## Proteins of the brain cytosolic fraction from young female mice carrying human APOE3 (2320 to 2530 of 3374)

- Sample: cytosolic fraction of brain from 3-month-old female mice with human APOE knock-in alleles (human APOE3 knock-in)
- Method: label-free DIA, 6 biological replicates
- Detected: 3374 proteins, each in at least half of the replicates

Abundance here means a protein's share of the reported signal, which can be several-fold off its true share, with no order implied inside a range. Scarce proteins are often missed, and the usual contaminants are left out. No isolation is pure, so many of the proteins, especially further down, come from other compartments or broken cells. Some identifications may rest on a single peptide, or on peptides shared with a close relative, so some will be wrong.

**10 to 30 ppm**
Acetoacetyl-CoA synthetase (Aacs): usual location: cytoplasm and cytosol; Disintegrin and metalloproteinase domain-containing protein 22 (Adam22): usual location: cell membrane and cell projection; Disintegrin and metalloproteinase domain-containing protein 23 (Adam23): usual location: cell membrane and secreted; Proteasomal ubiquitin receptor ADRM1 (Adrm1): usual location: cytoplasm and nucleus; A-kinase anchor protein 7 isoform gamma (Akap7): usual location: nucleus and cytoplasm; AKT-interacting protein (Aktip): usual location: cytoplasm and cell membrane; Ankyrin-3 (Ank3): usual location: cytoplasm and cytoskeleton; Anoctamin-8 (Ano8): usual location: cell membrane; DCC-interacting protein 13-beta (Appl2): usual location: early endosome membrane and nucleus; Rho GTPase-activating protein 32 (Arhgap32): usual location: postsynaptic density and cell projection; Actin-related protein 2/3 complex subunit 1B (Arpc1b): usual location: cytoplasm and cytoskeleton; Acid ceramidase (Asah1): usual location: lysosome and secreted; Arginyl-tRNA--protein transferase 1 (Ate1): usual location: nucleus and cytoplasm; Atlastin-2 (Atl2): usual location: endoplasmic reticulum; ATP synthase peripheral stalk subunit d, mitochondrial (Atp5pd): usual location: mitochondrion; Ataxin-2 (Atxn2): usual location: cytoplasm; BAG family molecular chaperone regulator 1 (Bag1): usual location: nucleus and cytoplasm; BAG family molecular chaperone regulator 4 (Bag4): usual location: cytoplasm; Branched-chain-amino-acid aminotransferase, mitochondrial (Bcat2): usual location: mitochondrion; Bcl-2-like protein 13 (Bcl2l13): usual location: mitochondrion; Dual E2 ubiquitin-conjugating enzyme/E3 ubiquitin-protein ligase BIRC6 (Birc6): usual location: Golgi and endosome; Basigin (Bsg): usual location: cell membrane and photoreceptor inner segment; Complement C1q subcomponent subunit A (C1qa): usual location: secreted and cell surface; C2 calcium-dependent domain-containing protein 4C (C2cd4c); Complement C3 (C3): usual location: secreted and cell surface; Cell adhesion molecule 1 (Cadm1): usual location: cell membrane and synaptic cell membrane; Calpain-1 catalytic subunit (Capn1): usual location: cytoplasm and cell membrane.
Cytosolic arginine sensor for mTORC1 subunit 2 (Castor2): usual location: cytoplasm and cytosol; Carbonyl reductase [NADPH] 2 (Cbr2): usual location: mitochondrion; OX-2 membrane glycoprotein (Cd200): usual location: cell membrane; Serine/threonine-protein kinase MRCK alpha (Cdc42bpa): usual location: cytoplasm and cell projection; Chromodomain-helicase-DNA-binding protein 4 (Chd4): usual location: nucleus and cytoplasm; Charged multivesicular body protein 3 (Chmp3): usual location: cytoplasm and cytosol; CDGSH iron-sulfur domain-containing protein 1 (Cisd1): usual location: mitochondrion; Chloride intracellular channel protein 6 (Clic6): usual location: cytoplasm and cell membrane; Cap-specific mRNA (nucleoside-2'-O-)-methyltransferase 1 (Cmtr1): usual location: nucleus; Protein canopy homolog 3 (Cnpy3): usual location: endoplasmic reticulum; Contactin-2 (Cntn2): usual location: cell membrane; COMM domain-containing protein 7 (Commd7): usual location: cytoplasmic vesicle; Copine-5 (Cpne5): usual location: perikaryon and cell projection; Oxygen-dependent coproporphyrinogen-III oxidase, mitochondrial (Cpox): usual location: mitochondrion; Palmitoyl thioesterase CPT1C (Cpt1c): usual location: synapse and cell projection; Protein cereblon (Crbn): usual location: cytoplasm and nucleus; Peroxisomal carnitine O-octanoyltransferase (Crot): usual location: peroxisome; Cystathionine gamma-lyase (Cth): usual location: cytoplasm; Catenin delta-2 (Ctnnd2): usual location: nucleus and cell junction; Procathepsin L (Ctsl): usual location: lysosome and apical cell membrane; Cholesterol 24-hydroxylase (Cyp46a1): usual location: endoplasmic reticulum and microsome membrane; Dolichyl-diphosphooligosaccharide--protein glycosyltransferase 48 kDa subunit (Ddost): usual location: endoplasmic reticulum; Protein DEK (Dek): usual location: nucleus; DNA fragmentation factor subunit alpha (Dffa): usual location: cytoplasm; Diacylglycerol kinase iota (Dgki): usual location: cell projection and axon; Disks large-associated protein 4 (Dlgap4): usual location: membrane; DnaJ homolog subfamily C member 7 (Dnajc7): usual location: cytoplasm and nucleus.
DnaJ homolog subfamily C member 8 (Dnajc8): usual location: nucleus; Dedicator of cytokinesis protein 3 (Dock3): usual location: cytoplasm; Inactive dipeptidyl peptidase 10 (Dpp10): usual location: cell membrane; EH domain-binding protein 1 (Ehbp1): usual location: cytoplasm and membrane; Elongator complex protein 2 (Elp2): usual location: cytoplasm and nucleus; Epidermal growth factor receptor substrate 15 (Eps15): usual location: cytoplasm and cell membrane; Ena/VASP-like protein (Evl): usual location: cytoplasm and cytoskeleton; Exocyst complex component 3 (Exoc3): usual location: cytoplasm and perinuclear region; Oxaloacetate tautomerase FAHD1, mitochondrial (Fahd1): usual location: mitochondrion and cytoplasm; Protein FAM98A (Fam98a); L-fucose kinase (Fcsk); Fibrinogen alpha chain (Fga): usual location: secreted; Fragile X messenger ribonucleoprotein 1 (Fmr1): usual location: cytoplasm and cytoplasmic ribonucleoprotein granule; Protein furry homolog (Fry): usual location: cytoplasm and cytoskeleton; Gamma-aminobutyric acid receptor subunit beta-3 (Gabrb3): usual location: postsynaptic cell membrane and cell membrane; Glutaryl-CoA dehydrogenase, mitochondrial (Gcdh): usual location: mitochondrion; Glycerophosphodiester phosphodiesterase 1 (Gde1): usual location: cell membrane and cytoplasmic vesicle membrane; Glutamine--fructose-6-phosphate aminotransferase [isomerizing] 1 (Gfpt1); ADP-ribosylation factor-binding protein GGA3 (Gga3): usual location: Golgi and endosome membrane; PDZ domain-containing protein GIPC1 (Gipc1): usual location: cytoplasm and membrane; Guanine nucleotide-binding protein G(s) subunit alpha isoforms XLas (Gnas): usual location: cell membrane and apical cell membrane; Gasdermin-E (Gsdme): usual location: cell membrane and cytoplasm; Glutathione S-transferase theta-3 (Gstt3): usual location: cytoplasm; General transcription factor IIF subunit 2 (Gtf2f2): usual location: nucleus; Hydroxyacylglutathione hydrolase-like protein (Haghl); Potassium/sodium hyperpolarization-activated cyclic nucleotide-gated channel 2 (Hcn2): usual location: cell membrane; Vigilin (Hdlbp): usual location: cytoplasm and nucleus.
Porphobilinogen deaminase (Hmbs): usual location: cytoplasm and cytosol; Heterogeneous nuclear ribonucleoprotein U-like protein 1 (Hnrnpul1): usual location: nucleus; Hsp70-binding protein 1 (Hspbp1); Isoamyl acetate-hydrolyzing esterase 1 homolog (Iah1); Immunoglobulin-binding protein 1 (Igbp1): usual location: cytoplasm; Immunoglobulin heavy constant gamma 2B (Ighg2b): usual location: cell membrane and secreted; Jupiter microtubule associated homolog 2 (Jpt2): usual location: cytoplasm and nucleus; Katanin p80 WD40 repeat-containing subunit B1 (Katnb1): usual location: cytoplasm and cytoskeleton; ATP-sensitive inward rectifier potassium channel 10 (Kcnj10): usual location: membrane and basolateral cell membrane; Potassium channel subfamily K member 2 (Kcnk2): usual location: cell membrane and cell projection; BTB/POZ domain-containing protein KCTD8 (Kctd8): usual location: presynaptic cell membrane and postsynaptic cell membrane; KH domain-containing, RNA-binding, signal transduction-associated protein 1 (Khdrbs1): usual location: nucleus and cytoplasm; Kinesin-like protein KIF3A (Kif3a): usual location: cytoplasm and cytoskeleton; Kinesin-associated protein 3 (Kifap3); Kinesin light chain 4 (Klc4): usual location: cytoplasm and cytoskeleton; Importin subunit alpha-7 (Kpna6): usual location: cytoplasm; Protein LSM14 homolog B (Lsm14b): usual location: cytoplasm and cytoplasmic ribonucleoprotein granule; U6 snRNA-associated Sm-like protein LSm7 (Lsm7): usual location: nucleus; LysM and putative peptidoglycan-binding domain-containing protein 2 (Lysmd2); MAP/microtubule affinity-regulating kinase 3 (Mark3): usual location: cell membrane and cell projection; Methyl-CpG-binding domain protein 3 (Mbd3): usual location: nucleus and chromosome; Membrane-bound acylglycerophosphatidylinositol O-acyltransferase MBOAT7 (Mboat7): usual location: endoplasmic reticulum; Protein MEMO1 (Memo1); Target of rapamycin complex subunit LST8 (Mlst8): usual location: lysosome and cytoplasm; Molybdopterin synthase catalytic subunit (Mocs2): usual location: cytoplasm and cytosol; RNA-binding protein Musashi homolog 1 (Msi1): usual location: cytoplasm and nucleus; Phosphatidylinositol-3,5-bisphosphate 3-phosphatase MTMR2 (Mtmr2): usual location: cytoplasm and early endosome membrane.
N-alpha-acetyltransferase 30 (Naa30): usual location: cytoplasm and nucleus; Nucleosome assembly protein 1-like 5 (Nap1l5): usual location: nucleus; Nuclear distribution protein nudE-like 1 (Ndel1): usual location: cytoplasm and cytoskeleton; NADH dehydrogenase [ubiquinone] iron-sulfur protein 2, mitochondrial (Ndufs2): usual location: mitochondrion; NADH dehydrogenase [ubiquinone] flavoprotein 1, mitochondrial (Ndufv1): usual location: mitochondrion; NADH dehydrogenase [ubiquinone] flavoprotein 2, mitochondrial (Ndufv2): usual location: mitochondrion; Adaptin ear-binding coat-associated protein 2 (Necap2): usual location: cytoplasmic vesicle and clathrin-coated vesicle membrane; Neuronal growth regulator 1 (Negr1): usual location: cell membrane; Neuroligin-3 (Nlgn3): usual location: cell membrane and synapse; RNA-binding protein Nova-1 (Nova1): usual location: nucleus; Neurexin-1 (Nrxn1): usual location: presynaptic cell membrane; NMDA receptor synaptonuclear signaling and neuronal migration factor (Nsmf): usual location: nucleus and cytoplasm; Nuclear ubiquitous casein and cyclin-dependent kinase substrate 1 (Nucks1): usual location: nucleus and chromosome; Protein numb homolog (Numb): usual location: cell membrane and endosome membrane; Oxysterol-binding protein-related protein 6 (Osbpl6): usual location: nucleus and cytoplasm; Oxysterol-binding protein-related protein 8 (Osbpl8): usual location: endoplasmic reticulum and nucleus; Phosphofurin acidic cluster sorting protein 2 (Pacs2): usual location: endoplasmic reticulum and mitochondrion; Peptidyl-glycine alpha-amidating monooxygenase (Pam): usual location: cytoplasmic vesicle and secretory vesicle membrane; ProSAAS (Pcsk1n): usual location: secreted and Golgi; 3',5'-cyclic-AMP phosphodiesterase 4A (Pde4a): usual location: cytoplasm and cytosol; 3',5'-cyclic-AMP phosphodiesterase 4D (Pde4d): usual location: cytoplasm and membrane; [Pyruvate dehydrogenase (acetyl-transferring)] kinase isozyme 1, mitochondrial (Pdk1): usual location: mitochondrion; [Pyruvate dehydrogenase (acetyl-transferring)] kinase isozyme 2, mitochondrial (Pdk2): usual location: mitochondrion; PDZ and LIM domain protein 5 (Pdlim5): usual location: postsynaptic density and presynapse; [Pyruvate dehydrogenase [acetyl-transferring]]-phosphatase 1, mitochondrial (Pdp1): usual location: mitochondrion; Peroxisomal biogenesis factor 19 (Pex19): usual location: cytoplasm and peroxisome; Phosphatidylinositol 4,5-bisphosphate 3-kinase catalytic subunit alpha isoform (Pik3ca).
Pirin (Pir): usual location: nucleus and cytoplasm; 1-phosphatidylinositol 4,5-bisphosphate phosphodiesterase eta-2 (Plch2): usual location: cytoplasm and cell membrane; Inositol hexakisphosphate and diphosphoinositol-pentakisphosphate kinase 1 (Ppip5k1): usual location: cytoplasm and cytosol; Serine/threonine-protein phosphatase 6 regulatory subunit 3 (Ppp6r3): usual location: cytoplasm and nucleus; Phosphatidylinositol 3,4,5-trisphosphate-dependent Rac exchanger 1 protein (Prex1): usual location: cytoplasm and cytosol; 5'-AMP-activated protein kinase subunit gamma-1 (Prkag1); Protein kinase C iota type (Prkci): usual location: cytoplasm and membrane; Receptor-type tyrosine-protein phosphatase delta (Ptprd): usual location: membrane; Pyrroline-5-carboxylate reductase 2 (Pycr2): usual location: cytoplasm and mitochondrion; Partner of Y14 and mago (Pym1): usual location: cytoplasm and nucleus; Ras-related protein Rab-8A (Rab8a): usual location: cell membrane and Golgi; Rab5 GDP/GTP exchange factor (Rabgef1): usual location: cytoplasm and early endosome; E3 SUMO-protein ligase RanBP2 (Ranbp2): usual location: nucleus and nuclear pore complex; Ran-binding protein 9 (Ranbp9): usual location: cytoplasm and cell membrane; Protein RCC2 (Rcc2): usual location: nucleus and nucleolus; Reticulocalbin-1 (Rcn1): usual location: endoplasmic reticulum; Riboflavin kinase (Rfk): usual location: cytoplasm; Rho-related GTP-binding protein RhoC (Rhoc): usual location: cell membrane and cleavage furrow; Chaperone Ric-8A (Ric8a): usual location: cytoplasm and cell cortex; E3 ubiquitin-protein ligase RNF114 (Rnf114): usual location: cytoplasm and nucleus; E3 ubiquitin-protein ligase BRE1B (Rnf40): usual location: nucleus; Ribosome-binding protein 1 (Rrbp1): usual location: endoplasmic reticulum; RUN domain-containing protein 3A (Rundc3a); Serine--tRNA ligase, mitochondrial (Sars2): usual location: mitochondrion; Succinate dehydrogenase [ubiquinone] iron-sulfur subunit, mitochondrial (Sdhb): usual location: mitochondrion; Epimerase family protein SDR39U1 (Sdr39u1); Protein transport protein Sec23B (Sec23b): usual location: cytoplasmic vesicle and copii-coated vesicle membrane.
Selenide, water dikinase 2 (Sephs2); Neuroserpin (Serpini1): usual location: secreted and cytoplasmic vesicle; Splicing factor 3B subunit 1 (Sf3b1): usual location: nucleus; 14-3-3 protein sigma (Sfn): usual location: cytoplasm and nucleus; Superkiller complex protein 3 (Skic3): usual location: cytoplasm and nucleus; Band 3 anion transport protein (Slc4a1): usual location: cell membrane and basolateral cell membrane; Sodium-dependent proline transporter (Slc6a7): usual location: synaptic cell membrane; Solute carrier family 7 member 14 (Slc7a14): usual location: lysosome; SWI/SNF complex subunit SMARCC2 (Smarcc2): usual location: nucleus; Small nuclear ribonucleoprotein Sm D2 (Snrpd2): usual location: cytoplasm and cytosol; Sortilin (Sort1): usual location: Golgi and endosome membrane; Signal recognition particle subunit SRP68 (Srp68): usual location: cytoplasm and nucleus; Signal transducer and activator of transcription 1 (Stat1): usual location: cytoplasm and nucleus; Signal transducer and activator of transcription 5B (Stat5b): usual location: cytoplasm and nucleus; Striatin-interacting protein 1 (Strip1): usual location: cytoplasm; Syntaxin-16 (Stx16): usual location: Golgi; Syntaxin-binding protein 3 (Stxbp3): usual location: cytoplasm and cytosol; Syntaxin-binding protein 5 (Stxbp5): usual location: cytoplasm and cell membrane; Syntaxin-binding protein 6 (Stxbp6): usual location: cytoplasm and membrane; Synaptotagmin-7 (Syt7): usual location: cell membrane and presynaptic cell membrane; TBC1 domain family member 9B (Tbc1d9b): usual location: membrane; Thiamine-triphosphatase (Thtpa): usual location: cytoplasm; Rho guanine nucleotide exchange factor TIAM2 (Tiam2): usual location: cytoplasm and cell projection; Transmembrane protein 163 (Tmem163): usual location: cytoplasmic vesicle and secretory vesicle; Novel acetylcholine receptor chaperone (Tmem35a): usual location: peroxisome and cytoplasmic vesicle; Tropomyosin alpha-4 chain (Tpm4): usual location: cytoplasm and cytoskeleton; Thiopurine S-methyltransferase (Tpmt): usual location: cytoplasm.
Trafficking protein particle complex subunit 1 (Trappc1): usual location: Golgi and endoplasmic reticulum; Trafficking protein particle complex subunit 2-like protein (Trappc2l): usual location: cytoplasm and perinuclear region; Telomerase RNA component interacting RNase (Trir); Tumor protein p53-inducible protein 11 (Trp53i11): usual location: membrane; Tuberin (Tsc2): usual location: lysosome and cytoplasm; Tumor susceptibility gene 101 protein (Tsg101): usual location: cytoplasm and early endosome membrane; Thioredoxin domain-containing protein 9 (Txndc9): usual location: cytoplasm and nucleus; U2 snRNP-associated SURP motif-containing protein (U2surp): usual location: nucleus; Ubiquitin-conjugating enzyme E2 D1 (Ube2d1): usual location: cytoplasm; E3 ubiquitin-protein ligase UBR1 (Ubr1): usual location: cytoplasm and cytosol; Uridine-cytidine kinase 1 (Uck1); Cytochrome b-c1 complex subunit Rieske, mitochondrial (Uqcrfs1): usual location: mitochondrion; Ubiquitin carboxyl-terminal hydrolase 10 (Usp10): usual location: cytoplasm and nucleus; Ubiquitin carboxyl-terminal hydrolase 47 (Usp47): usual location: cytoplasm; Neurosecretory protein VGF (Vgf): usual location: secreted and cytoplasmic vesicle; Vimentin (Vim): usual location: cytoplasm and cytoskeleton; VPS35 endosomal protein-sorting factor-like (Vps35l): usual location: membrane and endosome; WASH complex subunit 2 (Washc2): usual location: early endosome membrane and cell membrane; WD repeat-containing protein 11 (Wdr11): usual location: cytoplasm and cytoskeleton; Zinc finger RNA-binding protein (Zfr): usual location: nucleus and cytoplasm; Zinc finger protein 385A (Znf385a): usual location: cytoplasm and nucleus; Zinc finger protein ZPR1 (Zpr1): usual location: nucleus and cytoplasm.